Streptomyces coelicolor afsQ1, Transcriptional regulatory protein AfsQ1

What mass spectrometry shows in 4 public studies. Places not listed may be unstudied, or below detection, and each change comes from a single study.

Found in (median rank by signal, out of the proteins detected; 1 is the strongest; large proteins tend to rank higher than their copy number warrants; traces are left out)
• cultured cells  no. 410 of 1900 (4 studies, 290 to 520)

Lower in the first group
• strain 2H1I vs wild type — Streptomyces coelicolor colonies grown on SFM agar — 1.7× (n=3)
• strain 9H1A vs wild type — Streptomyces coelicolor colonies grown on SFM agar — 2.1× (n=3)